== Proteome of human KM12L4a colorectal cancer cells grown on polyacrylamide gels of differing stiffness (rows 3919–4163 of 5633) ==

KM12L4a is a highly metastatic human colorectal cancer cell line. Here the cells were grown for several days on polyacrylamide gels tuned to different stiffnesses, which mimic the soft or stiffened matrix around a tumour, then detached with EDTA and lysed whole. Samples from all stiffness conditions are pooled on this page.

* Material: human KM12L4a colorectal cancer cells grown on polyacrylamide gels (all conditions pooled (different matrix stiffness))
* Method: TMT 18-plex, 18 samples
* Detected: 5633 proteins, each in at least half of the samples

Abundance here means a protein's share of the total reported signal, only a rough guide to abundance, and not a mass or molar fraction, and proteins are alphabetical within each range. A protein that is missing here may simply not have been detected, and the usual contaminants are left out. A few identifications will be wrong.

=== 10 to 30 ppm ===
AAGAB (Alpha- and gamma-adaptin-binding protein p34); ABAT (4-aminobutyrate aminotransferase, mitochondrial); ABHD17C (Alpha/beta hydrolase domain-containing protein 17C); AGMAT (Guanidino acid hydrolase, mitochondrial); AIDA (Axin interactor, dorsalization-associated protein); AIFM2 (Ferroptosis suppressor protein 1); AKTIP (AKT-interacting protein); AMMECR1 (Nuclear protein AMMECR1); ANAPC7 (Anaphase-promoting complex subunit 7); ANO6 (Anoctamin-6); AP5Z1 (AP-5 complex subunit zeta-1); APOL2 (Apolipoprotein L2); ARFRP1 (ADP-ribosylation factor-related protein 1); ARHGAP8 (Rho GTPase-activating protein 8); ARL2 (ADP-ribosylation factor-like protein 2); ASCC2 (Activating signal cointegrator 1 complex subunit 2); ASPM (Abnormal spindle-like microcephaly-associated protein); ATG2B (Autophagy-related protein 2 homolog B); ATP11B (Phospholipid-transporting ATPase IF); ATXN3 (Ataxin-3); AURKB (Aurora kinase B); B3GAT3 (Galactosylgalactosylxylosylprotein 3-beta-glucuronosyltransferase 3); B4GALT1 (Beta-1,4-galactosyltransferase 1); BCL2L1 (Bcl-2-like protein 1); BDH2 (Dehydrogenase/reductase SDR family member 6); BET1 (BET1 homolog).
BLTP2 (Bridge-like lipid transfer protein family member 2); BNIP1 (Vesicle transport protein SEC20); BRD9 (Bromodomain-containing protein 9); BRPF1 (Peregrin); C18orf21 (UPF0711 protein C18orf21); CA13 (Carbonic anhydrase 13); CAAP1 (Caspase activity and apoptosis inhibitor 1); CABIN1 (Calcineurin-binding protein cabin-1); CALCOCO1 (Calcium-binding and coiled-coil domain-containing protein 1); CBL (E3 ubiquitin-protein ligase CBL); CCNL1 (Cyclin-L1); CDK5RAP2 (CDK5 regulatory subunit-associated protein 2); CEP170B (Centrosomal protein of 170 kDa protein B); CEP350 (Centrosome-associated protein 350); CEP85 (Centrosomal protein of 85 kDa); CHAF1A (Chromatin assembly factor 1 subunit A); CHMP7 (Charged multivesicular body protein 7); CIZ1 (Cip1-interacting zinc finger protein); CKAP2L (Cytoskeleton-associated protein 2-like); CLASRP (CLK4-associating serine/arginine rich protein); CLPP (ATP-dependent Clp protease proteolytic subunit, mitochondrial); CLPTM1L (Lipid scramblase CLPTM1L); CNNM3 (Metal transporter CNNM3); CNOT6L (CCR4-NOT transcription complex subunit 6-like); CNOT7 (CCR4-NOT transcription complex subunit 7); COBL (Protein cordon-bleu).
COBLL1 (Cordon-bleu protein-like 1); CORO1A (Coronin-1A); COX14 (Cytochrome c oxidase assembly protein COX14); CRK (Adapter molecule crk); CST3 (Cystatin-C); CTPS2 (CTP synthase 2); CXADR (Coxsackievirus and adenovirus receptor); CXorf38 (Uncharacterized protein CXorf38); CYB561 (Transmembrane ascorbate-dependent reductase CYB561); DAGLB (Diacylglycerol lipase-beta); DCAF1 (DDB1- and CUL4-associated factor 1); DHRS7 (Dehydrogenase/reductase SDR family member 7); DIAPH3 (Protein diaphanous homolog 3); DNPH1 (5-hydroxymethyl-dUMP N-hydrolase); DSCC1 (Sister chromatid cohesion protein DCC1); DUT (Deoxyuridine 5'-triphosphate nucleotidohydrolase, mitochondrial); EBAG9 (Receptor-binding cancer antigen expressed on SiSo cells); EFNB1 (Ephrin-B1); EIF1B (Eukaryotic translation initiation factor 1b); ELL (RNA polymerase II elongation factor ELL); ELOC (Elongin-C); EPS15 (Epidermal growth factor receptor substrate 15); ERBB3 (Receptor tyrosine-protein kinase erbB-3); ERH (Enhancer of rudimentary homolog); ERICH1 (Glutamate-rich protein 1); EXOC2 (Exocyst complex component 2).
FAM133B/FAM133A (Protein FAM133B); FAM83G (Protein FAM83G); FBXO28 (F-box only protein 28); FEZ2 (Fasciculation and elongation protein zeta-2); FMNL2 (Formin-like protein 2); FNDC3A (Fibronectin type-III domain-containing protein 3A); FNDC3B (Fibronectin type III domain-containing protein 3B); GALNT10/GALNTL6 (Polypeptide N-acetylgalactosaminyltransferase 10); GATAD1 (GATA zinc finger domain-containing protein 1); GIGYF1 (GRB10-interacting GYF protein 1); GOSR2 (Golgi SNAP receptor complex member 2); GTPBP10 (GTP-binding protein 10); HDHD3 (Haloacid dehalogenase-like hydrolase domain-containing protein 3); HIBADH (3-hydroxyisobutyrate dehydrogenase, mitochondrial); HIP1 (Huntingtin-interacting protein 1); HLCS (Biotin--protein ligase); HMGN3 (High mobility group nucleosome-binding domain-containing protein 3); IDH3G (Isocitrate dehydrogenase [NAD] subunit gamma, mitochondrial); IGF1R (Insulin-like growth factor 1 receptor); IMP3 (U3 small nucleolar ribonucleoprotein protein IMP3); ING1 (Inhibitor of growth protein 1); INTS1 (Integrator complex subunit 1); INTS11 (Integrator complex subunit 11); IRF2 (Interferon regulatory factor 2); IVNS1ABP (Influenza virus NS1A-binding protein); JAGN1 (Protein jagunal homolog 1).
KATNA1 (Katanin p60 ATPase-containing subunit A1); KCNK1 (Potassium channel subfamily K member 1); KDM4A (Lysine-specific demethylase 4A); KIF14 (Kinesin-like protein KIF14); KIF1C (Kinesin-like protein KIF1C); KLF9 (Krueppel-like factor 9); KMT2A (Histone-lysine N-methyltransferase 2A); LDHD (Probable D-lactate dehydrogenase, mitochondrial); LMTK2 (Serine/threonine-protein kinase LMTK2); LPCAT4 (Lysophospholipid acyltransferase LPCAT4); MAN2B1 (Lysosomal alpha-mannosidase); MAP2K6 (Dual specificity mitogen-activated protein kinase kinase 6); MB21D2 (Nucleotidyltransferase MB21D2); MCF2L (Guanine nucleotide exchange factor DBS); MCRS1 (Microspherule protein 1); MICAL3 ([F-actin]-monooxygenase MICAL3); MINDY3 (Ubiquitin carboxyl-terminal hydrolase MINDY-3); MOB4 (MOB-like protein phocein); MRPL18 (Large ribosomal subunit protein uL18m); MST1R (Macrophage-stimulating protein receptor); NACC1 (Nucleus accumbens-associated protein 1); NCAPD3 (Condensin-2 complex subunit D3); NCAPG2 (Condensin-2 complex subunit G2); NCSTN (Nicastrin); NDC1 (Nucleoporin NDC1); NDUFA8 (NADH dehydrogenase [ubiquinone] 1 alpha subcomplex subunit 8).
NDUFB11 (NADH dehydrogenase [ubiquinone] 1 beta subcomplex subunit 11, mitochondrial); NECAP1 (Adaptin ear-binding coat-associated protein 1); NECTIN2 (Nectin-2); NEDD4 (E3 ubiquitin-protein ligase NEDD4); NELFA (Negative elongation factor A); NEMP1 (Nuclear envelope integral membrane protein 1); NFIC (Nuclear factor 1 C-type); NKAP (NF-kappa-B-activating protein); NME7 (Nucleoside diphosphate kinase homolog 7); NPC2 (NPC intracellular cholesterol transporter 2); NR2F1/NR2F2 (COUP transcription factor 1); NRAS (GTPase NRas); NSMCE3 (Non-structural maintenance of chromosomes element 3 homolog); NT5C2 (Cytosolic purine 5'-nucleotidase); NT5E (5'-nucleotidase); NUDT15 (Nucleotide triphosphate diphosphatase NUDT15); NUDT2 (Bis(5'-nucleosyl)-tetraphosphatase [asymmetrical]); OMA1 (Metalloendopeptidase OMA1, mitochondrial); ORC5 (Origin recognition complex subunit 5); OSBPL2 (Oxysterol-binding protein-related protein 2); OTUD4 (OTU domain-containing protein 4); PARS2 (Probable proline--tRNA ligase, mitochondrial); PGCKA1 (PDCD10 and GCKIII kinases-associated protein 1); PHC3 (Polyhomeotic-like protein 3); PHRF1 (PHD and RING finger domain-containing protein 1); PIK3C2B (Phosphatidylinositol 4-phosphate 3-kinase C2 domain-containing subunit beta).
PIP4K2A (Phosphatidylinositol 5-phosphate 4-kinase type-2 alpha); PLK1 (Serine/threonine-protein kinase PLK1); PPM1B (Protein phosphatase 1B); PRMT3 (Protein arginine N-methyltransferase 3); PRNP (Major prion protein); PRPF38A (Pre-mRNA-splicing factor 38A); PRPS1 (Ribose-phosphate pyrophosphokinase 1); PRTFDC1 (Phosphoribosyltransferase domain-containing protein 1); PTPN9 (Tyrosine-protein phosphatase non-receptor type 9); R3HDM1 (R3H domain-containing protein 1); RAB33B (Ras-related protein Rab-33B); RAB3B (Ras-related protein Rab-3B); RAB3IP (Rab-3A-interacting protein); RALBP1 (RalA-binding protein 1); RALGAPA1 (Ral GTPase-activating protein subunit alpha-1); RANBP10 (Ran-binding protein 10); RAVER2 (Ribonucleoprotein PTB-binding 2); RBX1 (E3 ubiquitin-protein ligase RBX1); REPS1 (RalBP1-associated Eps domain-containing protein 1); RETREG3 (Reticulophagy regulator 3); RGS10 (Regulator of G-protein signaling 10); RING1 (E3 ubiquitin-protein ligase RING1); RNASEH2B (Ribonuclease H2 subunit B); RNF123 (E3 ubiquitin-protein ligase RNF123); RPIA (Ribose-5-phosphate isomerase); RPP38 (Ribonuclease P protein subunit p38).
RPUSD2 (Pseudouridylate synthase RPUSD2); RUSF1 (RUS family member 1); RWDD4 (RWD domain-containing protein 4); SCRN3 (Secernin-3); SELENOS (Selenoprotein S); SETDB1 (Histone-lysine N-methyltransferase SETDB1); SGPP1 (Sphingosine-1-phosphate phosphatase 1); SHCBP1 (SHC SH2 domain-binding protein 1); SIRT5 (NAD-dependent protein deacylase sirtuin-5, mitochondrial); SLC25A40 (Mitochondrial glutathione transporter SLC25A40); SLFN5 (Schlafen family member 5); SLX9 (Ribosome biogenesis protein SLX9 homolog); SMAD4 (Mothers against decapentaplegic homolog 4); SMG1 (Serine/threonine-protein kinase SMG1); SMG6 (Telomerase-binding protein EST1A); SMTN (Smoothelin); SMYD5 (Protein-lysine N-trimethyltransferase SMYD5); SNRPF (Small nuclear ribonucleoprotein F); SNUPN (Snurportin-1); SPTBN2 (Spectrin beta chain, non-erythrocytic 2); STAMBPL1 (AMSH-like protease); STK38L (Serine/threonine-protein kinase 38-like); STX18 (Syntaxin-18); STX3 (Syntaxin-3); SULF2 (Extracellular sulfatase Sulf-2); TANC2 (Protein TANC2).
TBC1D1 (TBC1 domain family member 1); TBC1D17 (TBC1 domain family member 17); TDRKH (Tudor and KH domain-containing protein); TEAD1/TEAD4/TEAD3/… (Transcriptional enhancer factor TEF-1); TERF2IP (Telomeric repeat-binding factor 2-interacting protein 1); TFB1M (Dimethyladenosine transferase 1, mitochondrial); THOC7 (THO complex subunit 7); TIMM22 (Mitochondrial import inner membrane translocase subunit Tim22); TJAP1 (Tight junction-associated protein 1); TMEM192 (Transmembrane protein 192); TMEM205 (Transmembrane protein 205); TMEM30A (Cell cycle control protein 50A); TMEM97 (Sigma intracellular receptor 2); TMX4 (Thioredoxin-related transmembrane protein 4); TNS3 (Tensin-3); TPM2 (Tropomyosin beta chain); TRIM26 (Tripartite motif-containing protein 26); TRMT61B (tRNA (adenine(58)-N(1))-methyltransferase, mitochondrial); TTC3 (E3 ubiquitin-protein ligase TTC3); TUBA1C (Tubulin alpha-1C chain); TUBGCP5 (Gamma-tubulin complex component 5); UBXN6 (UBX domain-containing protein 6); UEVLD (Ubiquitin-conjugating enzyme E2 variant 3); USP34 (Ubiquitin carboxyl-terminal hydrolase 34); USP4 (Ubiquitin carboxyl-terminal hydrolase 4); VANGL1 (Vang-like protein 1).
VARS2 (Valine--tRNA ligase, mitochondrial); VIPAS39 (Spermatogenesis-defective protein 39 homolog); VPS13A (Intermembrane lipid transfer protein VPS13A); VTI1A (Vesicle transport through interaction with t-SNAREs homolog 1A); WIZ (Protein Wiz); WLS (Protein wntless homolog); XPNPEP3 (Xaa-Pro aminopeptidase 3); ZMAT2 (Zinc finger matrin-type protein 2); ZNF143 (Zinc finger protein 143); ZNF148 (Zinc finger protein 148); ZNF813 (Zinc finger protein 813).